Gpt Alanine aminotransferase 1 in Rattus norvegicus [P25409]

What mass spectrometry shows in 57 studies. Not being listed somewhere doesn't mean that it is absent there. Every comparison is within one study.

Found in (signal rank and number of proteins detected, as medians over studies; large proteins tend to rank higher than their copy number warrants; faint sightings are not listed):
muscle: #310 of 1400 (1 study)
liver: #480 of 3000 (14 studies, middle half 330 to 720)
plantaris muscle: #310 of 1100 (1 study)
skeletal muscle: #540 of 2600 (2 studies, 480 to 600)
tibialis anterior muscle: #280 of 640 (1 study)
gastrocnemius muscle: #220 of 400 (1 study)
cerebellum molecular layer: #840 of 5100 (1 study)
submandibular gland: #810 of 4700 (1 study)
nucleus accumbens: #1100 of 5900 (2 studies, 820 to 1400)
cerebrospinal fluid: #480 of 990 (1 study)
right ventricle: #1100 of 5300 (1 study)
visual cortex: #690 of 1900 (1 study)
heart left ventricle: #950 of 3300 (4 studies, 620 to 1100)
left ventricle: #1200 of 5400 (1 study)
spinal cord: #1300 of 5500 (4 studies, 380 to 1800)
cerebellar white matter: #1200 of 4900 (1 study)
lung: #1400 of 5100 (3 studies, 1400 to 2200)
heart: #1300 of 4100 (10 studies, middle half 1200 to 1400)
frontal cortex: #1700 of 5800 (2 studies, 1300 to 2200)
lateral septum: #1400 of 3800 (1 study)
brain: #1600 of 3300 (7 studies, 1400 to 2000)
hippocampus: #2100 of 4800 (7 studies, 1100 to 2200)
medial prefrontal cortex: #2100 of 4500 (1 study)
neocortex: #1900 of 3300 (1 study)
medial amygdala: #2400 of 4500 (1 study)
right atrium: #2900 of 5700 (1 study)
left atrium: #3100 of 5600 (1 study)
trigeminal ganglion: #3000 of 4800 (1 study)
kidney: #3400 of 5100 (1 study)

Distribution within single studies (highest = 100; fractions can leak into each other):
right ventricle 100, left ventricle 87, right atrium 17, left atrium 12
skeletal muscle 100, liver 83, brain 19, heart 17, down to testis 5
skeletal muscle 100, lung 17, kidney 8

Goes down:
bile acid diet (1% w/w, 10 days) vs control diet [colonic epithelial cells isolated from male Wistar Munich rats]: 1.5-fold (n=5)
high-dose disulfiram vs control diet [liver of adult male Sprague-Dawley rats fed a standard diet]: 1.8-fold (n=8)
pregnancy (day 18 of gestation) vs non-pregnant [liver of adult female Wistar rats]: 3.8-fold (n=7)

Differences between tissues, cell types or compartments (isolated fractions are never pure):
brain vs liver [Rattus norvegicus]: 2-fold lower (n=3)
left atrium vs left ventricle [heart tissue of rats]: 7.4-fold lower (n=3)
liver vs brain [Rattus norvegicus]: 4.1-fold higher (n=8, technical repeats)
lung vs kidney [Rattus norvegicus]: 1.9-fold higher (n=4)
skeletal muscle vs liver, both fresh frozen [Rattus norvegicus]: 2.2-fold higher (n=4)
right atrium vs right ventricle [heart tissue of rats]: 5.9-fold lower (n=3)
skeletal muscle vs heart [Rattus norvegicus]: 7.3-fold higher (n=8, technical repeats)
leg muscle vs kidney [Rattus norvegicus]: 13-fold higher (n=4)
testis vs liver, both fresh frozen [Rattus norvegicus]: 3.2-fold lower (n=4)